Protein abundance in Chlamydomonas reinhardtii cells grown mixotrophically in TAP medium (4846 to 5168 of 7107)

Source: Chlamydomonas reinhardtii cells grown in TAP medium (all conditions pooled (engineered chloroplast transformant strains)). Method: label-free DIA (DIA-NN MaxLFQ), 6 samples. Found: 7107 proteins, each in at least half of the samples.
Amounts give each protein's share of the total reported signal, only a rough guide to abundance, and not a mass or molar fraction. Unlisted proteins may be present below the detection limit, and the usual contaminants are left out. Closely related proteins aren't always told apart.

  Uncharacterized protein (CHLRE_10g459950v5) [6.8 ppm]
  F-box domain-containing protein (CHLRE_03g164450v5) [6.8 ppm]
  Decapping nuclease (CHLRE_07g338400v5) [6.8 ppm]
  Centrosomal protein of 19 kDa (CHLRE_12g487350v5) [6.8 ppm]
  Uncharacterized protein (CHLRE_01g008450v5) [6.8 ppm]
  Uncharacterized protein (CHLRE_09g389726v5) [6.8 ppm]
  Uncharacterized protein (CHLRE_03g207918v5) [6.8 ppm]
  BEACH domain-containing protein (CHLRE_06g274950v5) [6.8 ppm]
  Glycoside hydrolase family 42 N-terminal domain-containing protein (CHLRE_02g117200v5) [6.8 ppm]
  Uncharacterized protein (CHLRE_05g246950v5) [6.8 ppm]
  EF-hand domain-containing protein (CHLRE_09g392900v5) [6.7 ppm]
  Phospholipid/glycerol acyltransferase domain-containing protein (CHLRE_05g248150v5) [6.7 ppm]
  K Homology domain-containing protein (CHLRE_17g707400v5) [6.7 ppm]
  3-methyl-2-oxobutanoate dehydrogenase (2-methylpropanoyl-transferring) (CHLRE_06g311050v5) [6.7 ppm]
  Protein arginine N-methyltransferase 2 (CHLRE_01g050050v5) [6.7 ppm]
  Flagellar associated protein (CHLRE_06g275950v5) [6.7 ppm]
  Uncharacterized protein (CHLRE_16g687406v5) [6.7 ppm]
  GPI inositol-deacylase (CHLRE_08g363950v5) [6.7 ppm]
  FAD-binding domain-containing protein (CHLRE_14g630895v5) [6.7 ppm]
  Sfi1 spindle body domain-containing protein (CHLRE_04g215800v5) [6.7 ppm]
  Anaphase-promoting complex subunit 4 WD40 domain-containing protein (CHLRE_10g466300v5) [6.7 ppm]
  DUF4110 domain-containing protein (CHLRE_09g398200v5) [6.7 ppm]
  Uncharacterized protein (CHLRE_09g396587v5) [6.7 ppm]
  IBR domain-containing protein (CHLRE_02g106000v5) [6.7 ppm]
  Small RNA 2'-O-methyltransferase (CHLRE_03g191200v5) [6.7 ppm]
  Uncharacterized protein (CHLRE_07g345500v5) [6.7 ppm]
  Uncharacterized protein (CHLRE_11g467719v5) [6.7 ppm]
  Katanin p60 ATPase-containing subunit A-like 2 (KATNAL2) [6.7 ppm]
  Uncharacterized protein (CHLRE_02g117900v5) [6.7 ppm]
  WW domain-containing protein (CHLRE_09g388430v5) [6.7 ppm]
  Damage-control phosphatase ARMT1-like metal-binding domain-containing protein (CHLRE_13g572500v5) [6.7 ppm]
  Ubiquitin-like protease family profile domain-containing protein (CHLRE_16g692600v5) [6.7 ppm]
  Uncharacterized protein (CHLRE_10g455250v5) [6.7 ppm]
  Sensitive to high expression protein 9, mitochondrial (CHLRE_08g366200v5) [6.7 ppm]
  Flagellar associated protein (CHLRE_04g224250v5) [6.7 ppm]
  Peroxin/Ferlin domain-containing protein (CHLRE_12g483500v5) [6.7 ppm]
  Cilia- and flagella-associated protein 99 (CFAP99) [6.7 ppm]
  BZIP domain-containing protein (CHLRE_03g206700v5) [6.6 ppm]
  Uncharacterized protein (CHLRE_14g624900v5) [6.6 ppm]
  Pyrrolo-quinoline quinone repeat domain-containing protein (CHLRE_16g690950v5) [6.6 ppm]
  Peptidase M11 gametolysin domain-containing protein (CHLRE_08g376950v5) [6.6 ppm]
  Uncharacterized protein (CHLRE_12g521000v5) [6.6 ppm]
  HORMA domain-containing protein (CHLRE_10g452550v5) [6.6 ppm]
  Photosystem I reaction center subunit N, chloroplastic (psaN) [6.6 ppm]
  1-phosphatidylinositol-3-phosphate 5-kinase (CHLRE_12g523050v5) [6.6 ppm]
  BTB domain-containing protein (CHLRE_03g174200v5) [6.6 ppm]
  Uncharacterized protein (CHLRE_16g664100v5) [6.6 ppm]
  Uncharacterized protein (CHLRE_10g436850v5) [6.6 ppm]
  Uncharacterized protein (CHLRE_16g691200v5) [6.6 ppm]
  DNA-directed RNA polymerase subunit (CHLRE_03g165750v5) [6.6 ppm]
  Prokaryotic-type class I peptide chain release factors domain-containing protein (CHLRE_06g289350v5) [6.6 ppm]
  AP2/ERF domain-containing protein (CHLRE_10g441300v5) [6.6 ppm]
  Cilia- and flagella-associated protein 77 (CFAP77) [6.6 ppm]
  RING-type domain-containing protein (CHLRE_05g238374v5) [6.6 ppm]
  Serine aminopeptidase S33 domain-containing protein (CHLRE_17g718600v5) [6.6 ppm]
  Uncharacterized protein (CHLRE_17g744797v5) [6.6 ppm]
  Uncharacterized protein (CHLRE_17g740800v5) [6.6 ppm]
  Uncharacterized protein (CHLRE_08g385800v5) [6.6 ppm]
  Protein kinase domain-containing protein (CHLRE_13g566450v5) [6.6 ppm]
  RING-type domain-containing protein (CHLRE_10g454400v5) [6.6 ppm]
  RNA polymerase Rpb4/RPC9 core domain-containing protein (CHLRE_07g313185v5) [6.6 ppm]
  Protein kinase domain-containing protein (CHLRE_15g634950v5) [6.6 ppm]
  protein-tyrosine-phosphatase (CHLRE_07g314351v5) [6.6 ppm]
  Bardet-Biedl syndrome 9 (CHLRE_04g219700v5) [6.6 ppm]
  Flagellar associated protein (CHLRE_09g388801v5) [6.5 ppm]
  PH domain-containing protein (CHLRE_09g387550v5) [6.5 ppm]
  PHD-type domain-containing protein (CHLRE_13g565000v5) [6.5 ppm]
  VASt domain-containing protein (CHLRE_16g655600v5) [6.5 ppm]
  CID domain-containing protein (CHLRE_01g015050v5) [6.5 ppm]
  Uncharacterized protein (CHLRE_12g498200v5) [6.5 ppm]
  C2H2-type domain-containing protein (CHLRE_13g567250v5) [6.5 ppm]
  Serine/threonine-protein phosphatase (CHLRE_12g500350v5) [6.5 ppm]
  Protein kinase domain-containing protein (CHLRE_14g630750v5) [6.5 ppm]
  RWP-RK domain-containing protein (CHLRE_04g218050v5) [6.5 ppm]
  ABC1 atypical kinase-like domain-containing protein (CHLRE_08g369150v5) [6.5 ppm]
  Bis(5'-adenosyl)-triphosphatase (CHLRE_17g698266v5) [6.5 ppm]
  Ig-like domain-containing protein (CHLRE_12g495350v5) [6.5 ppm]
  C-type lectin domain-containing protein (CHLRE_06g309951v5) [6.5 ppm]
  Non-haem dioxygenase N-terminal domain-containing protein (CHLRE_02g104100v5) [6.5 ppm]
  G-patch domain-containing protein (CHLRE_07g347400v5) [6.5 ppm]
  Uncharacterized protein (CHLRE_03g155100v5) [6.5 ppm]
  Haloacid dehalogenase-like hydrolase (CHLRE_06g252150v5) [6.5 ppm]
  tRNA (adenine(58)-N(1))-methyltransferase (CHLRE_05g244236v5) [6.5 ppm]
  Uncharacterized protein (CHLRE_15g634750v5) [6.5 ppm]
  AAA+ ATPase domain-containing protein (CHLRE_16g676350v5) [6.5 ppm]
  histidinol-phosphate transaminase (CHLRE_16g672385v5) [6.5 ppm]
  type II protein arginine methyltransferase (CHLRE_02g096400v5) [6.5 ppm]
  Ubiquitin-like domain-containing protein (CHLRE_16g684800v5) [6.5 ppm]
  Uncharacterized protein (CHLRE_01g031250v5) [6.5 ppm]
  Uncharacterized protein (CHLRE_13g567500v5) [6.5 ppm]
  Methyltransferase type 11 domain-containing protein (CHLRE_01g015700v5) [6.5 ppm]
  Flagellar associated protein (CHLRE_09g387689v5) [6.5 ppm]
  Diacylglycerol kinase (CHLRE_07g325550v5) [6.5 ppm]
  Uncharacterized protein (CHLRE_16g649300v5) [6.4 ppm]
  starch synthase (CHLRE_13g579598v5) [6.4 ppm]
  Protein kinase domain-containing protein (CHLRE_03g166750v5) [6.4 ppm]
  Peptidoglycan binding-like domain-containing protein (CHLRE_19g750397v5) [6.4 ppm]
  Uncharacterized protein (CHLRE_13g576350v5) [6.4 ppm]
  Uncharacterized protein (CHLRE_07g357550v5) [6.4 ppm]
  Metallo-beta-lactamase domain-containing protein (CHLRE_01g007300v5) [6.4 ppm]
  ATP citrate synthase (CHLRE_05g241850v5) [6.4 ppm]
  SRCR domain-containing protein (CHLRE_08g383600v5) [6.4 ppm]
  glycerophosphodiester phosphodiesterase (CHLRE_05g242178v5) [6.4 ppm]
  Exonuclease 1 (CHLRE_03g184900v5) [6.4 ppm]
  C3H1-type domain-containing protein (CHLRE_13g566200v5) [6.4 ppm]
  Transcription initiation factor TFIID subunit 13 (CHLRE_04g222100v5) [6.4 ppm]
  DNA-directed RNA polymerase subunit (rpoC1) [6.4 ppm]
  MINDY deubiquitinase domain-containing protein (CHLRE_06g304850v5) [6.4 ppm]
  Malic enzyme (CHLRE_14g629750v5) [6.4 ppm]
  Mitochondrial import inner membrane translocase subunit (CHLRE_12g514900v5) [6.4 ppm]
  BP28 C-terminal domain-containing protein (CHLRE_12g548000v5) [6.4 ppm]
  DNA-directed RNA polymerase subunit beta N-terminal section (rpoB1) [6.4 ppm]
  RCC1-like domain-containing protein (CHLRE_01g025900v5) [6.3 ppm]
  non-specific serine/threonine protein kinase (CHLRE_11g481000v5) [6.3 ppm]
  EF-hand domain-containing protein (CHLRE_14g618750v5) [6.3 ppm]
  Chlorophyllase (CHLRE_13g570400v5) [6.3 ppm]
  Mitochondrial carrier protein (CHLRE_06g295400v5) [6.3 ppm]
  Flagellar associated protein (CHLRE_11g468850v5) [6.3 ppm]
  Inosine/uridine-preferring nucleoside hydrolase domain-containing protein (CHLRE_06g271050v5) [6.3 ppm]
  Right handed beta helix domain-containing protein (CHLRE_01g042450v5) [6.3 ppm]
  Peptidase M11 gametolysin domain-containing protein (CHLRE_06g278152v5) [6.3 ppm]
  Peptidase C1A papain C-terminal domain-containing protein (CHLRE_08g358522v5) [6.3 ppm]
  F-box domain-containing protein (CHLRE_10g466150v5) [6.3 ppm]
  DUF6816 domain-containing protein (CHLRE_02g147000v5) [6.3 ppm]
  ATP-dependent RNA helicase (CHLRE_03g156150v5) [6.3 ppm]
  Dynein regulatory complex subunit 4 (DRC4) [6.3 ppm]
  U2A'/phosphoprotein 32 family A C-terminal domain-containing protein (CHLRE_17g739850v5) [6.3 ppm]
  RecQ mediated genome instability protein 1 OB-fold domain-containing protein (CHLRE_16g653000v5) [6.3 ppm]
  Uncharacterized protein (CHLRE_14g613600v5) [6.3 ppm]
  Kinesin motor domain-containing protein (CHLRE_05g233100v5) [6.3 ppm]
  DNA-directed DNA polymerase family A palm domain-containing protein (CHLRE_08g363837v5) [6.3 ppm]
  Rab-GAP TBC domain-containing protein (CHLRE_10g461400v5) [6.3 ppm]
  Uncharacterized protein (CHLRE_14g613850v5) [6.3 ppm]
  Uncharacterized protein (CHLRE_12g513650v5) [6.3 ppm]
  Uncharacterized protein (CHLRE_10g424650v5) [6.3 ppm]
  Flagellar associated protein (CHLRE_03g160150v5) [6.3 ppm]
  Uncharacterized protein (CHLRE_12g495500v5) [6.3 ppm]
  Uncharacterized protein (CHLRE_07g341650v5) [6.3 ppm]
  Pherophorin-C3 protein (CHLRE_06g278162v5) [6.3 ppm]
  Protein kinase domain-containing protein (CHLRE_02g117050v5) [6.3 ppm]
  ABC transporter domain-containing protein (CHLRE_14g613950v5) [6.3 ppm]
  EF-hand domain-containing protein (CHLRE_12g527450v5) [6.3 ppm]
  J domain-containing protein (CHLRE_02g108800v5) [6.3 ppm]
  Flagellar associated protein (CHLRE_04g225200v5) [6.3 ppm]
  GATA-type domain-containing protein (CHLRE_01g025050v5) [6.3 ppm]
  Cytochrome c-type biogenesis protein H TPR domain-containing protein (CHLRE_01g021450v5) [6.3 ppm]
  Paf1 complex component (CHLRE_12g520250v5) [6.3 ppm]
  S1 motif domain-containing protein (CHLRE_10g432200v5) [6.3 ppm]
  KIF-binding protein (CHLRE_10g448600v5) [6.3 ppm]
  Uncharacterized protein (CHLRE_01g025100v5) [6.3 ppm]
  ATP-dependent (S)-NAD(P)H-hydrate dehydratase (CHLRE_05g234664v5) [6.2 ppm]
  BTB domain-containing protein (CHLRE_07g350600v5) [6.2 ppm]
  Protein kinase domain-containing protein (CHLRE_04g220000v5) [6.2 ppm]
  Intraflagellar transport protein 56 (DYF13) [6.2 ppm]
  tRNA/rRNA methyltransferase SpoU type domain-containing protein (CHLRE_01g027350v5) [6.2 ppm]
  Ubiquinone biosynthesis protein (CHLRE_09g401478v5) [6.2 ppm]
  SUI1 domain-containing protein (CHLRE_06g303650v5) [6.2 ppm]
  Uncharacterized protein (CHLRE_07g331600v5) [6.2 ppm]
  F-box domain-containing protein (CHLRE_16g694250v5) [6.2 ppm]
  Tr-type G domain-containing protein (CHLRE_13g606000v5) [6.2 ppm]
  Rhodanese domain-containing protein (CHLRE_12g515950v5) [6.2 ppm]
  Protein HIRA (CHLRE_13g575950v5) [6.2 ppm]
  Protein kinase domain-containing protein (CHLRE_07g319850v5) [6.2 ppm]
  Protein ENHANCED DISEASE RESISTANCE 2 C-terminal domain-containing protein (CHLRE_04g221050v5) [6.2 ppm]
  Uncharacterized protein (CHLRE_02g095144v5) [6.2 ppm]
  VWFA domain-containing protein (CHLRE_05g243801v5) [6.2 ppm]
  hydroxyethylthiazole kinase (THI10p) [6.2 ppm]
  Cyclic nucleotide-binding domain-containing protein (CHLRE_07g318300v5) [6.2 ppm]
  Uncharacterized protein (CHLRE_11g469033v5) [6.2 ppm]
  Importin N-terminal domain-containing protein (CHLRE_19g751347v5) [6.2 ppm]
  UDP-glucose 6-dehydrogenase (CHLRE_12g532450v5) [6.2 ppm]
  PPM-type phosphatase domain-containing protein (CHLRE_08g365632v5) [6.2 ppm]
  Protein kinase domain-containing protein (CHLRE_16g661100v5) [6.2 ppm]
  tRNA (guanine(26)-N(2))-dimethyltransferase (CHLRE_10g428100v5) [6.2 ppm]
  Plastid lipid-associated protein/fibrillin conserved domain-containing protein (CHLRE_16g649200v5) [6.2 ppm]
  Uncharacterized protein (CHLRE_11g468377v5) [6.2 ppm]
  Brix domain-containing protein (CHLRE_10g450879v5) [6.1 ppm]
  Polyprenol reductase (CHLRE_17g720950v5) [6.1 ppm]
  Protein kinase domain-containing protein (CHLRE_10g436100v5) [6.1 ppm]
  Lon protease homolog (CHLRE_06g281350v5) [6.1 ppm]
  Uncharacterized protein (CHLRE_09g390282v5) [6.1 ppm]
  Nudix hydrolase domain-containing protein (CHLRE_08g381800v5) [6.1 ppm]
  Uncharacterized protein (CHLRE_03g193350v5) [6.1 ppm]
  CNNM transmembrane domain-containing protein (CHLRE_02g145150v5) [6.1 ppm]
  C2 NT-type domain-containing protein (CHLRE_10g446000v5) [6.1 ppm]
  Uncharacterized protein (CHLRE_07g348900v5) [6.1 ppm]
  Protein root UVB sensitive/RUS domain-containing protein (CHLRE_09g396050v5) [6.1 ppm]
  Uncharacterized protein (CHLRE_07g356200v5) [6.1 ppm]
  TatD related DNase (CHLRE_10g429601v5) [6.1 ppm]
  DEAH-box nuclear pre-mRNA splicing factor (CHLRE_07g329150v5) [6.1 ppm]
  LysM domain-containing protein (CHLRE_01g024100v5) [6.1 ppm]
  C2 domain-containing protein (CHLRE_06g305750v5) [6.1 ppm]
  acylaminoacyl-peptidase (CHLRE_05g241650v5) [6.1 ppm]
  Uncharacterized protein (CHLRE_17g709700v5) [6.1 ppm]
  ADP,ATP carrier protein (CHLRE_13g581400v5) [6.1 ppm]
  Tudor domain-containing protein (CHLRE_05g237350v5) [6.1 ppm]
  dimethylargininase (CHLRE_12g547150v5) [6.1 ppm]
  Tbc2 translation factor, chloroplastic (CHLRE_14g614550v5) [6.1 ppm]
  Origin recognition complex subunit 6 (CHLRE_06g285650v5) [6.1 ppm]
  Uncharacterized protein (CHLRE_03g205473v5) [6.1 ppm]
  Uncharacterized protein (CHLRE_16g686286v5) [6.1 ppm]
  Exonuclease domain-containing protein (CHLRE_06g304550v5) [6.1 ppm]
  Uncharacterized protein (CHLRE_04g214900v5) [6.1 ppm]
  E2 ubiquitin-conjugating enzyme (CHLRE_01g046850v5) [6.1 ppm]
  Transcription factor Iwr1 domain-containing protein (CHLRE_02g090750v5) [6.1 ppm]
  RNA methyltransferase (CHLRE_15g636450v5) [6.1 ppm]
  Uncharacterized protein (CHLRE_10g440350v5) [6 ppm]
  Uncharacterized protein (CHLRE_07g323250v5) [6 ppm]
  DNA-directed RNA polymerase subunit beta'' (rpoC2) [6 ppm]
  non-specific serine/threonine protein kinase (FA2) [6 ppm]
  Flagellar associated protein (CHLRE_12g497450v5) [6 ppm]
  Glycosyltransferase 2-like domain-containing protein (CHLRE_09g387700v5) [6 ppm]
  RRM domain-containing protein (CHLRE_03g162750v5) [6 ppm]
  Uncharacterized protein (CHLRE_06g303500v5) [6 ppm]
  Symplekin (CHLRE_02g099200v5) [6 ppm]
  U6 small nuclear RNA (adenine-(43)-N(6))-methyltransferase (CHLRE_01g044150v5) [6 ppm]
  Mitochondrial carrier protein (CHLRE_10g439050v5) [6 ppm]
  Myb-like domain-containing protein (CHLRE_16g672400v5) [6 ppm]
  Uncharacterized protein (CHLRE_13g563350v5) [6 ppm]
  Uncharacterized protein (CHLRE_12g515700v5) [6 ppm]
  C2 domain-containing protein (CHLRE_13g561800v5) [6 ppm]
  EF-hand domain-containing protein (CHLRE_15g640000v5) [6 ppm]
  Peptidase C1A papain C-terminal domain-containing protein (CHLRE_17g697300v5) [6 ppm]
  Uncharacterized protein (CHLRE_12g495950v5) [6 ppm]
  Uncharacterized protein (CHLRE_03g158150v5) [6 ppm]
  Uncharacterized protein (CHLRE_07g325749v5) [6 ppm]
  RING-type domain-containing protein (CHLRE_11g476250v5) [6 ppm]
  Mre11 DNA-binding domain-containing protein (CHLRE_12g556911v5) [6 ppm]
  Ubiquitin-like domain-containing protein (CHLRE_03g205650v5) [5.9 ppm]
  Endonuclease/exonuclease/phosphatase domain-containing protein (CHLRE_17g733950v5) [5.9 ppm]
  Uncharacterized protein (CHLRE_16g685165v5) [5.9 ppm]
  Uncharacterized protein (CHLRE_06g311100v5) [5.9 ppm]
  Uncharacterized protein (CHLRE_12g534600v5) [5.9 ppm]
  Polycomb protein VEFS-Box domain-containing protein (CHLRE_10g456800v5) [5.9 ppm]
  Protein kinase domain-containing protein (CHLRE_06g269801v5) [5.9 ppm]
  Uncharacterized protein (CHLRE_03g184600v5) [5.9 ppm]
  Uncharacterized protein (CHLRE_07g342050v5) [5.9 ppm]
  Nucleotide-diphospho-sugar transferase domain-containing protein (CHLRE_02g082950v5) [5.9 ppm]
  Protein kinase domain-containing protein (CHLRE_11g477000v5) [5.9 ppm]
  Serine/threonine-protein kinase TOR (CHLRE_09g400553v5) [5.9 ppm]
  SET domain-containing protein (CHLRE_16g675600v5) [5.9 ppm]
  Deoxyhypusine synthase (CHLRE_01g018950v5) [5.9 ppm]
  Spindle and kinetochore-associated protein 2 (CHLRE_03g201500v5) [5.9 ppm]
  CRAL-TRIO domain-containing protein (CHLRE_07g346350v5) [5.9 ppm]
  DEAD-box ATP-dependent RNA helicase 28 (CHLRE_10g420900v5) [5.9 ppm]
  Cation efflux protein transmembrane domain-containing protein (CHLRE_06g289150v5) [5.9 ppm]
  Uncharacterized protein (CHLRE_02g101050v5) [5.9 ppm]
  ARID domain-containing protein (CHLRE_09g404200v5) [5.9 ppm]
  RING-type domain-containing protein (CHLRE_01g040500v5) [5.9 ppm]
  F-box domain-containing protein (CHLRE_17g742600v5) [5.9 ppm]
  Calcium uniporter protein (CHLRE_17g729200v5) [5.9 ppm]
  O-fucosyltransferase family protein (CHLRE_18g749047v5) [5.9 ppm]
  Patatin (CHLRE_03g195500v5) [5.9 ppm]
  Uncharacterized protein (CHLRE_12g556200v5) [5.9 ppm]
  Uncharacterized protein (CHLRE_12g549400v5) [5.9 ppm]
  Uncharacterized protein (CHLRE_14g616589v5) [5.9 ppm]
  Uncharacterized protein (CHLRE_02g074000v5) [5.9 ppm]
  PHD-type domain-containing protein (CHLRE_17g733800v5) [5.8 ppm]
  Flagellar associated protein (CHLRE_16g679164v5) [5.8 ppm]
  Vacuolar protein sorting-associated protein 54 (CHLRE_02g087551v5) [5.8 ppm]
  Guanylate cyclase domain-containing protein (CHLRE_03g155900v5) [5.8 ppm]
  Actin-related protein (CHLRE_06g249200v5) [5.8 ppm]
  Protein kinase domain-containing protein (CHLRE_04g231418v5) [5.8 ppm]
  Dienelactone hydrolase domain-containing protein (CHLRE_02g088100v5) [5.8 ppm]
  MOSC domain-containing protein (ARC) [5.8 ppm]
  Uncharacterized protein (CHLRE_03g144144v5) [5.8 ppm]
  DNA-directed RNA polymerase subunit (CHLRE_16g680900v5) [5.8 ppm]
  VanZ-like domain-containing protein (CHLRE_16g667150v5) [5.8 ppm]
  Thioredoxin domain-containing protein (CHLRE_10g426400v5) [5.8 ppm]
  Dynein regulatory complex subunit 2 (DRC2) [5.8 ppm]
  Flagellar associated protein (CHLRE_01g029800v5) [5.8 ppm]
  RAP domain-containing protein (CHLRE_15g639700v5) [5.8 ppm]
  BCNT-C domain-containing protein (CHLRE_14g632600v5) [5.8 ppm]
  Carbohydrate kinase PfkB domain-containing protein (CHLRE_01g039850v5) [5.8 ppm]
  Phosphodiesterase (CHLRE_13g590600v5) [5.8 ppm]
  Uncharacterized protein (CHLRE_04g217942v5) [5.8 ppm]
  Ubiquitin thioesterase OTU (CHLRE_06g274700v5) [5.8 ppm]
  Glycosyl transferase CAP10 domain-containing protein (CHLRE_08g380650v5) [5.8 ppm]
  Uncharacterized protein (CHLRE_01g012800v5) [5.8 ppm]
  Uncharacterized protein (CHLRE_17g738450v5) [5.8 ppm]
  Selenoprotein O (CHLRE_02g108250v5) [5.8 ppm]
  RNA polymerase I-specific transcription initiation factor RRN3 (CHLRE_03g207950v5) [5.8 ppm]
  ELMO domain-containing protein (CHLRE_17g722100v5) [5.8 ppm]
  Uncharacterized protein (CHLRE_07g329550v5) [5.8 ppm]
  PPM-type phosphatase domain-containing protein (CHLRE_08g358616v5) [5.8 ppm]
  Ankyrin repeat domain-containing protein (CHLRE_13g582150v5) [5.7 ppm]
  Protein kinase domain-containing protein (CHLRE_08g358200v5) [5.7 ppm]
  Dehydrogenase/reductase SDR family member 4 (CHLRE_03g191850v5) [5.7 ppm]
  Carotenoid oxygenase (CHLRE_16g657800v5) [5.7 ppm]
  NADP-dependent oxidoreductase domain-containing protein (CHLRE_03g201327v5) [5.7 ppm]
  non-specific serine/threonine protein kinase (CHLRE_06g278254v5) [5.7 ppm]
  DNA (cytosine-5-)-methyltransferase (CHLRE_10g461750v5) [5.7 ppm]
  Central apparatus associated protein C1a-32 (CHLRE_09g389282v5) [5.7 ppm]
  ABC transporter domain-containing protein (CHLRE_06g273750v5) [5.7 ppm]
  WH2 domain-containing protein (CHLRE_09g412050v5) [5.7 ppm]
  Uncharacterized protein (CHLRE_07g330500v5) [5.7 ppm]
  starch synthase (CHLRE_16g663850v5) [5.7 ppm]
  Carnosine N-methyltransferase (CHLRE_03g188950v5) [5.7 ppm]
  DNA polymerase (CHLRE_04g214350v5) [5.7 ppm]
  CRAL-TRIO domain-containing protein (CHLRE_02g141950v5) [5.7 ppm]
  RNA helicase (CHLRE_07g352251v5) [5.7 ppm]
  Plastid lipid-associated protein/fibrillin conserved domain-containing protein (CHLRE_17g713800v5) [5.7 ppm]
  U-box domain-containing protein (CHLRE_10g417850v5) [5.7 ppm]
  SBP-type domain-containing protein (CHLRE_05g233551v5) [5.7 ppm]
  DNA primase large subunit (CHLRE_06g293000v5) [5.7 ppm]
  Ribonucleoside-triphosphate reductase (thioredoxin) (CHLRE_12g549427v5) [5.7 ppm]
  Uncharacterized protein (CHLRE_01g034600v5) [5.7 ppm]
  Sugar fermentation stimulation protein C-terminal domain-containing protein (CHLRE_16g682013v5) [5.7 ppm]
  procollagen-proline 4-dioxygenase (CHLRE_07g323950v5) [5.7 ppm]
  DUF3593 domain-containing protein (CHLRE_08g376450v5) [5.7 ppm]
  Sulfatase N-terminal domain-containing protein (CHLRE_04g226550v5) [5.7 ppm]
  MMS19 nucleotide excision repair protein (CHLRE_11g475200v5) [5.7 ppm]
  Uncharacterized protein (CHLRE_05g243151v5) [5.7 ppm]
  SNF2 super family (CHLRE_09g390000v5) [5.6 ppm]
  Variable flagella 3 (VFL3) [5.6 ppm]
  Uncharacterized protein (CHLRE_01g054100v5) [5.6 ppm]
  Uncharacterized protein (CHLRE_16g649550v5) [5.6 ppm]
  Splicing factor YJU2 (CHLRE_17g741100v5) [5.6 ppm]
  Protein tyrosine phosphatase (CHLRE_12g524450v5) [5.6 ppm]
  Uncharacterized protein (CHLRE_01g013750v5) [5.6 ppm]
  Heat shock factor 1 (HSF1) [5.6 ppm]
  Coenzyme F420 hydrogenase (CHLRE_11g468700v5) [5.6 ppm]
  6-phosphofructo-2-kinase domain-containing protein (CHLRE_16g652150v5) [5.6 ppm]